# Protein content of the adult mouse cerebellum in vehicle-treated Atm wild-type mice (rows 1–401 of 2809)

Cerebella were taken from adult wild-type littermates that served as controls in a study of Atm-knockout mice, a model of ataxia-telangiectasia. The mice received saline injections for four weeks and were perfused with saline before dissection. Proteins were extracted from the whole tissue and measured by label-free proteomics.

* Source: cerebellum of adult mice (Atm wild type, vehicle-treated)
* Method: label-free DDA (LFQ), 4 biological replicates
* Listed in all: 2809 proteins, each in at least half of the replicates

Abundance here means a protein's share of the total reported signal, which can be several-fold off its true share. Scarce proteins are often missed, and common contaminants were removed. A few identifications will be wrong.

Rank	Symbol	Protein id	Share (%)	Detected in
1	Tuba1a/Tuba1c	P68369	2	4/4
2	Gapdh	P16858	1.6	4/4
3	Actb/Actg1	P60710	1.5	4/4
4	Ckb	Q04447	1.3	4/4
5	Rps27a/Ubc	P62983	1.2	4/4
6	Atp5f1a	Q03265	1.1	4/4
7	Hist1h2bp/H2bc7/H2bc3/…	Q8CGP2	1	4/4
8	Atp1a2	Q6PIE5	0.91	4/4
9	Cltc	Q68FD5	0.87	4/4
10	H4c1	P62806	0.81	4/4
11	Nefm	P08553	0.79	4/4
12	Hist1h2af/H2ac8/Hist1h2ao/…	Q8CGP5	0.78	4/4
13	Atp5f1b	P56480	0.78	4/4
14	Tubb2b	Q9CWF2	0.76	4/4
15	Sptan1	P16546	0.76	4/4
16	Mbp	P04370	0.75	4/4
17	Tubb4b	P68372	0.73	4/4
18	Sptbn1	Q62261	0.71	4/4
19	Hspa8	P63017	0.7	4/4
20	Atp1a3	Q6PIC6	0.69	4/4
21	Plp1	P60202	0.66	4/4
22	Actg1	Q9QZ83	0.65	4/4
23	Glul	P15105	0.64	4/4
24	Nefl	P08551	0.63	4/4
25	Calb1	P12658	0.62	4/4
26	Ywhaz	P63101	0.59	4/4
27	Ppia	P17742	0.55	4/4
28	Tpi1	P17751	0.53	4/4
29	Ywhag	P61982	0.53	4/4
30	Pkm	P52480	0.53	4/4
31	Got2	P05202	0.52	4/4
32	Ldhb	P16125	0.52	4/4
33	Ywhae	P62259	0.51	4/4
34	Aldoc	P05063	0.48	4/4
35	Mdh2	P08249	0.47	4/4
36	Ina	P46660	0.46	4/4
37	Dpysl2	O08553	0.45	4/4
38	Eno1	P17182	0.45	4/4
39	Mdh1	P14152	0.45	4/4
40	Aldoa	P05064	0.43	4/4
41	Cnp	P16330	0.43	4/4
42	Nefh	P19246	0.41	4/4
43	Cfl1	P18760	0.38	4/4
44	Hsp90ab1	P11499	0.38	4/4
45	Ywhah	P68510	0.38	4/4
46	Eno2	P17183	0.38	4/4
47	Pgk1	P09411	0.38	4/4
48	Pebp1	P70296	0.38	4/4
49	Atp1b1	P14094	0.38	4/4
50	Dbi	P31786	0.37	4/4
51	Pvalb	P32848	0.37	4/4
52	H3-3a/H3-5	P84244	0.36	4/4
53	Gstm1	P10649	0.34	4/4
54	Tuba4a	P68368	0.34	4/4
55	Calm3/Calm2/Calm1	P0DP28	0.34	4/4
56	Atp1b2	P14231	0.33	4/4
57	Sncb	Q91ZZ3	0.31	4/4
58	Uqcrc1	Q9CZ13	0.31	4/4
59	Ank2	Q8C8R3	0.31	4/4
60	Abat	P61922	0.3	4/4
61	Stxbp1	O08599	0.3	4/4
62	Pgam1	Q9DBJ1	0.3	4/4
63	Ckmt1	P30275	0.3	4/4
64	Ywhab	Q9CQV8	0.29	4/4
65	Pfkm	P47857	0.29	4/4
66	Ntm	Q99PJ0	0.29	4/4
67	Aco2	Q99KI0	0.29	4/4
68	Stx1b	P61264	0.29	4/4
69	Vdac1	Q60932	0.29	4/4
70	Tubb2a	Q7TMM9	0.29	4/4
71	Ywhaq	P68254	0.28	4/4
72	Idh3a	Q9D6R2	0.28	4/4
73	Vsnl1	P62761	0.28	4/4
74	Atp1a1	Q8VDN2	0.26	4/4
75	Cox5b	P19536	0.26	4/4
76	Slc1a3	P56564	0.26	4/4
77	Gnb1	P62874	0.25	4/4
78	Uchl1	Q9R0P9	0.25	4/4
79	Tubb3	Q9ERD7	0.25	4/4
80	Atp5f1d	Q9D3D9	0.25	4/4
81	Atp2b2	Q9R0K7	0.24	4/4
82	Sod1	P08228	0.23	4/4
83	Tubb4a	Q9D6F9	0.23	4/4
84	Cs	Q9CZU6	0.22	4/4
85	Gpm6a	P35802	0.22	4/4
86	Ca8	P28651	0.22	4/4
87	Glud1	P26443	0.22	4/4
88	Slc25a4	P48962	0.21	4/4
89	Atp5pd	Q9DCX2	0.2	4/4
90	Immt	Q8CAQ8	0.2	4/4
91	Sod2	P09671	0.2	4/4
92	Dnm1	P39053	0.2	4/4
93	Prdx5	P99029	0.19	4/4
94	Calb2	Q08331	0.19	4/4
95	Ca2	P00920	0.19	4/4
96	Hnrnpa2b1	O88569	0.19	4/4
97	Gnb2	P62880	0.19	4/4
98	Pcp2	P12660	0.19	4/4
99	Slc25a3	Q8VEM8	0.18	4/4
100	Arhgdia	Q99PT1	0.18	4/4
101	Tubb5	P99024	0.18	4/4
102	Csrp1	P97315	0.18	4/4
103	Sh3gl2	Q62420	0.17	4/4
104	Pdhb	Q9D051	0.17	4/4
105	Got1	P05201	0.17	4/4
106	Vcp	Q01853	0.17	4/4
107	Cox5a	P12787	0.16	4/4
108	Gnao1	P18872	0.16	4/4
109	Atp6v1b2	P62814	0.16	4/4
110	Vamp2	P63044	0.16	4/4
111	Gdi1	P50396	0.16	4/4
112	Uqcrc2	Q9DB77	0.16	4/4
113	Hsp90aa1	P07901	0.16	4/4
114	Rab6b	P61294	0.15	4/4
115	Nptn	P97300	0.15	4/4
116	Gnai2	P08752	0.15	4/4
117	Crmp1	Q6P1J1	0.15	4/4
118	Ndufs6	P52503	0.15	4/4
119	H2bu2/H2bc26	Q9D2U9	0.14	4/4
120	Hnrnpa3	Q8BG05	0.14	4/4
121	Snap25	P60879	0.14	4/4
122	Ldha	P06151	0.14	4/4
123	Rab3a	P63011	0.14	4/4
124	Ndufv1	Q91YT0	0.14	4/4
125	Prdx2	Q61171	0.14	4/4
126	Hspd1	P63038	0.13	4/4
127	Hnrnpk	P61979	0.13	4/4
128	Sucla2	Q9Z2I9	0.13	4/4
129	Park7	Q99LX0	0.13	4/4
130	Cplx1	P63040	0.13	4/4
131	Itpr1	P11881	0.13	4/4
132	Cse1l	Q9ERK4	0.13	4/4
133	Atp5f1c	Q91VR2	0.13	4/4
134	Atp5me	Q06185	0.13	4/4
135	Ndrg2	Q9QYG0	0.13	4/4
136	Eef1a1	P10126	0.13	4/4
137	Atp5pb	Q9CQQ7	0.13	4/4
138	Pcp4	P63054	0.13	4/4
139	Atp6v1e1	P50518	0.13	4/4
140	Syn1	O88935	0.12	4/4
141	Ncam1	A0A0A6YY91	0.12	4/4
142	Cend1	Q9JKC6	0.12	4/4
143	S100b	P50114	0.12	4/4
144	Ptma	P26350	0.12	4/4
145	Slc25a12	Q8BH59	0.12	4/4
146	Hint1	P70349	0.12	4/4
147	Anxa6	P14824	0.12	4/4
148	Aqp4	P55088	0.12	4/4
149	Atp2a2	O55143	0.12	4/4
150	Arf1	P84078	0.12	4/4
151	Tkt	P40142	0.12	4/4
152	Hk1	P17710	0.12	4/4
153	Gpi	P06745	0.12	4/4
154	Syp	Q62277	0.12	4/4
155	Slc1a2	P43006	0.11	4/4
156	Dld	O08749	0.11	4/4
157	Ap2a1	P17426	0.11	4/4
158	Camk2b	P28652	0.11	4/4
159	Dlat	Q8BMF4	0.11	4/4
160	Lmnb2	P21619	0.11	4/4
161	Prdx1	P35700	0.11	4/4
162	Cox6c	Q9CPQ1	0.11	4/4
163	Ndufa9	Q9DC69	0.11	4/4
164	Vim	P20152	0.1	4/4
165	Hspe1	Q64433	0.1	4/4
166	Gdi2	Q61598	0.1	4/4
167	H1-3/H1-2	P43277	0.1	2/4
168	Atp5po	Q9DB20	0.1	4/4
169	Ahcyl1	Q80SW1	0.1	4/4
170	Prdx3	P20108	0.1	4/4
171	Pacsin1	Q61644	0.1	4/4
172	Ndufa4	Q62425	0.1	4/4
173	Vdac2	Q60930	0.1	4/4
174	Hnrnph1	O35737	0.1	4/4
175	Gng2	P63213	0.1	4/4
176	Ggt7	Q99JP7	0.1	4/4
177	Rida	P52760	0.1	4/4
178	Ppp2r1a	Q76MZ3	0.1	4/4
179	Pdha1	P35486	0.1	4/4
180	Uba1	Q02053	0.099	4/4
181	Eef1a2	P62631	0.099	4/4
182	Ppp3ca	P63328	0.099	4/4
183	Tnr	Q8BYI9	0.099	4/4
184	Slc25a5	P51881	0.099	4/4
185	Uqcrfs1	Q9CR68	0.099	4/4
186	Prdx6	O08709	0.098	4/4
187	C1qbp	O35658	0.098	4/4
188	Nsf	P46460	0.097	4/4
189	Txn	P10639	0.096	4/4
190	Tf	Q921I1	0.096	4/4
191	Rtn1	Q8K0T0	0.096	4/4
192	Acat1	Q8QZT1	0.095	4/4
193	Plec	Q9QXS1	0.095	4/4
194	Gatd3	Q9D172	0.095	4/4
195	Map1a	Q9QYR6	0.095	4/4
196	Atp6v1a	P50516	0.094	4/4
197	Idh3g	P70404	0.094	4/4
198	Sdha	Q8K2B3	0.094	4/4
199	H1-4	P43274	0.093	4/4
200	Dnajc5	P60904	0.093	4/4
201	Tppp3	Q9CRB6	0.093	4/4
202	Ppp3r1	Q63810	0.092	4/4
203	Septin8	Q8CHH9	0.091	4/4
204	Cntn1	P12960	0.091	4/4
205	Tpm3	D3Z6I8	0.09	4/4
206	Cyc1	Q9D0M3	0.089	4/4
207	Nme2	Q01768	0.089	4/4
208	Anxa5	P48036	0.087	4/4
209	Cd81	P35762	0.087	4/4
210	Lmnb1	P14733	0.087	4/4
211	Atp5mg	Q9CPQ8	0.086	4/4
212	Appl2	Q8K3G9	0.085	4/4
213	Atp2b3	A2ALL9	0.085	4/4
214	Atp6v0d1	P51863	0.085	4/4
215	Cox7a2	P48771	0.084	4/4
216	Hspa9	P38647	0.084	4/4
217	Gstp1/Gstp2	P19157	0.084	4/4
218	Cox4i1	P19783	0.083	4/4
219	Aldh5a1	Q8BWF0	0.083	4/4
220	Ap2b1	Q9DBG3	0.083	4/4
221	Syt2	P46097	0.083	4/4
222	Src	P05480	0.082	4/4
223	Sumo3	Q9Z172	0.082	4/4
224	Mog	Q61885	0.082	4/4
225	Slc4a4	E9Q8N8	0.082	4/4
226	Dynll2	Q9D0M5	0.082	4/4
227	Gfap	P03995	0.08	4/4
228	Sv2a	Q9JIS5	0.08	4/4
229	Sptbn2	Q68FG2	0.08	4/4
230	Ogdh	Q60597	0.08	4/4
231	Hnrnpd	Q60668	0.079	4/4
232	Dnm2	P39054	0.079	4/4
233	Gpd1	P13707	0.079	4/4
234	Atp6v0a1	Q9Z1G4	0.079	4/4
235	Syn2	Q64332	0.078	4/4
236	Septin11	Q8C1B7	0.078	4/4
237	Hmgb1	P63158	0.078	4/4
238	Psap	E9PZ00	0.078	4/4
239	Stip1	Q60864	0.077	4/4
240	Calr	P14211	0.077	4/4
241	Mapt	P10637	0.077	4/4
242	Sfpq	Q8VIJ6	0.077	4/4
243	Gng3	P63216	0.077	4/4
244	Epb41l3	Q9WV92	0.077	4/4
245	Atp6v1c1	Q9Z1G3	0.077	4/4
246	Pura	P42669	0.076	4/4
247	Mtco2	P00405	0.076	4/4
248	Ttyh1	Q9D3A9	0.075	4/4
249	Tceal3	Q8R0A5	0.075	4/4
250	Fh	P97807	0.075	4/4
251	Mtch2	Q791V5	0.075	4/4
252	Hpcal1	P62748	0.075	4/4
253	Dlst	Q9D2G2	0.075	4/4
254	Rplp2	P99027	0.074	4/4
255	Acot7	Q91V12	0.074	4/4
256	Tagln3	Q9R1Q8	0.074	4/4
257	Ndufa5	Q9CPP6	0.073	4/4
258	Anp32a	O35381	0.073	4/4
259	Canx	P35564	0.073	4/4
260	Tufm	Q8BFR5	0.073	4/4
261	Uqcrq	Q9CQ69	0.073	4/4
262	Homer3	Q99JP6	0.072	4/4
263	Ppp1r1b	Q60829	0.072	4/4
264	Taldo1	Q93092	0.072	4/4
265	Qdpr	Q8BVI4	0.072	4/4
266	Rab11b/Rab11a	P46638	0.072	4/4
267	Map6	Q7TSJ2	0.071	4/4
268	Cox7c	P17665	0.071	4/4
269	Ddah1	Q9CWS0	0.071	4/4
270	Pacsin2	Q9WVE8	0.07	4/4
271	Opa1	P58281	0.07	4/4
272	Slc3a2	P10852	0.07	4/4
273	Tuba1b	P05213	0.069	4/4
274	Cadm3	Q99N28	0.069	4/4
275	Snap91	Q61548	0.069	4/4
276	Pclo	Q9QYX7	0.069	4/4
277	Ndufs1	Q91VD9	0.068	4/4
278	Cotl1	Q9CQI6	0.068	4/4
279	Atp6v1h	Q8BVE3	0.068	4/4
280	Ddt	O35215	0.068	4/4
281	Septin5	A0A338P769	0.068	4/4
282	Prkcg	P63318	0.068	4/4
283	Hnrnpu	Q8VEK3	0.067	4/4
284	Slc6a11	P31650	0.067	4/4
285	Pdia3	P27773	0.067	4/4
286	Amph	Q7TQF7	0.066	4/4
287	Ncl	P09405	0.066	4/4
288	Ptms	Q9D0J8	0.065	4/4
289	H1-5	P43276	0.065	4/4
290	Cox6b1	P56391	0.065	4/4
291	Ppp1r7	Q3UM45	0.065	4/4
292	Dstn	Q9R0P5	0.064	4/4
293	Alb	P07724	0.064	4/4
294	Reep5	Q60870	0.063	4/4
295	Tpm1	G5E8R0	0.063	4/4
296	Cplx2	P84086	0.063	4/4
297	Cyb5b	Q9CQX2	0.063	4/4
298	Snca	O55042	0.063	4/4
299	Cltb	Q6IRU5	0.063	4/4
300	Ndufa7	Q9Z1P6	0.063	4/4
301	Pygb	Q8CI94	0.062	4/4
302	Pcbp1	P60335	0.062	4/4
303	Hspa5	P20029	0.062	4/4
304	Slc6a1	P31648	0.061	4/4
305	Gpm6b	P35803	0.061	4/4
306	Uqcrb	Q9D855	0.061	4/4
307	Napb	P28663	0.061	4/4
308	Igsf8	Q8R366	0.061	4/4
309	Dbn1	Q9QXS6	0.061	4/4
310	Uqcr10	Q8R1I1	0.061	4/4
311	Asrgl1	Q8C0M9	0.06	4/4
312	Fus	P56959	0.06	4/4
313	Adsl	P54822	0.06	4/4
314	Glo1	Q9CPU0	0.06	4/4
315	Ndufb9	Q9CQJ8	0.06	4/4
316	Gnaq	P21279	0.06	4/4
317	Ube2n	P61089	0.059	4/4
318	Gpd2	Q64521	0.059	4/4
319	Mecp2	Q9Z2D6	0.059	4/4
320	Etfa	Q99LC5	0.059	4/4
321	Matr3	Q8K310	0.058	4/4
322	Oxct1	Q9D0K2	0.057	4/4
323	Pygm	Q9WUB3	0.057	4/4
324	Capza2	P47754	0.057	4/4
325	Slc12a5	Q91V14	0.057	4/4
326	Rtn4	Q99P72	0.056	4/4
327	Tspan2	Q922J6	0.056	4/4
328	Mtpn	P62774	0.056	4/4
329	Bin1	O08539	0.056	4/4
330	Ptprz1	B9EKR1	0.056	4/4
331	Ndufa3	Q9CQ91	0.056	4/4
332	Vamp1	Q62442	0.056	4/4
333	Septin3	Q9Z1S5	0.055	4/4
334	Clta	B1AWE0	0.055	4/4
335	Ran/Rasl2-9	P62827	0.055	4/4
336	Pfn1	P62962	0.055	4/4
337	Tuba8	Q9JJZ2	0.055	4/4
338	Slc1a6	O35544	0.055	4/4
339	Bdh1	Q80XN0	0.055	4/4
340	Hsp90b1	P08113	0.054	4/4
341	Napa	Q9DB05	0.054	4/4
342	Ctsd	P18242	0.053	4/4
343	Syt1	P46096	0.053	4/4
344	Atp6v1d	P57746	0.053	4/4
345	Set	Q9EQU5	0.053	4/4
346	Ube2v1/Ube2v2	Q9CZY3	0.053	4/4
347	Phb2	O35129	0.053	4/4
348	Bsn	O88737	0.053	4/4
349	Rufy3	Q9D394	0.052	4/4
350	Hnrnpa0	Q9CX86	0.052	4/4
351	Nono	Q99K48	0.052	4/4
352	Srsf3	P84104	0.052	4/4
353	Macroh2a1	Q9QZQ8	0.052	4/4
354	Otub1	Q7TQI3	0.052	4/4
355	Efhd2	Q9D8Y0	0.052	4/4
356	Prdx4	O08807	0.052	4/4
357	Napg	Q9CWZ7	0.051	4/4
358	Ndufs2	Q91WD5	0.051	4/4
359	Basp1	Q91XV3	0.051	4/4
360	Rab10	P61027	0.051	4/4
361	Hspa4	Q61316	0.051	4/4
362	Ddx5	Q61656	0.051	4/4
363	Atp5if1	O35143	0.051	4/4
364	Lxn	P70202	0.051	4/4
365	Etfb	Q9DCW4	0.051	4/4
366	Dst	Q91ZU6	0.051	4/4
367	Pea15	Q62048	0.051	4/4
368	Aars1	Q8BGQ7	0.051	4/4
369	Fkbp2	P45878	0.051	4/4
370	Serpina3k	P07759	0.051	4/4
371	Pcmt1	P23506	0.05	4/4
372	Gap43	P06837	0.05	4/4
373	Aldh2	P47738	0.05	4/4
374	Pgm1	Q9D0F9	0.05	4/4
375	Rab2a	P53994	0.05	4/4
376	Ckm	P07310	0.05	4/4
377	Cct2	P80314	0.05	4/4
378	Slc25a22	Q9D6M3	0.049	4/4
379	Rph3a	P47708	0.049	4/4
380	Ap2a2	P17427	0.049	4/4
381	Nme1	P15532	0.049	4/4
382	Hspa4l	P48722	0.049	4/4
383	Nfasc	Q810U3	0.049	4/4
384	Ndufb10	Q9DCS9	0.049	4/4
385	Atp5pf	P97450	0.049	4/4
386	Actr3	Q99JY9	0.049	4/4
387	Atp2b1	G5E829	0.049	4/4
388	Rab1a	P62821	0.049	4/4
389	Ndufs4	Q9CXZ1	0.049	4/4
390	Pdxk	Q8K183	0.049	4/4
391	Lasp1	Q61792	0.048	4/4
392	Pi4ka	E9Q3L2	0.048	4/4
393	Ermn	Q5EBJ4	0.048	4/4
394	Septin4	P28661	0.047	4/4
395	Ndufs8	Q8K3J1	0.047	4/4
396	Rab14	Q91V41	0.047	4/4
397	Pzp	Q61838	0.047	4/4
398	Adgrl1	Q80TR1	0.047	2/4
399	Scrn1	Q9CZC8	0.047	4/4
400	Atp1b3	P97370	0.047	4/4
401	Eef1b	O70251	0.047	4/4

Cytoskeletal proteins (tubulins, actin, spectrins, neurofilaments), glycolytic enzymes and ATP synthase subunits rank near the top, as expected for brain tissue. The myelin proteins Mbp, Plp1 and Cnp and the Purkinje cell marker calbindin are also prominent. Hemoglobin alpha is still abundant despite perfusion, so some residual blood contributes.